# Transitional endoplasmic reticulum ATPase (XENTR_v90026289mg), Xenopus tropicalis [A0A1B8Y4V1]

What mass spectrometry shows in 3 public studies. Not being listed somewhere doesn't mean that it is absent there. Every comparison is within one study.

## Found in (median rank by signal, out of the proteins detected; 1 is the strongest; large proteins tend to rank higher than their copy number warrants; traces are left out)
* embryo	#14 of 1900 (1 study)
* toe tip	#52 of 2300 (1 study)
* toe tip with claw	#60 of 2100 (1 study)
* back skin	#100 of 2100 (1 study)

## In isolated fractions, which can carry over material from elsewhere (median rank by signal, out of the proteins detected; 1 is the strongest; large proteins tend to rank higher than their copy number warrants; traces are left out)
* skin, stratum corneum	#49 of 1200 (1 study)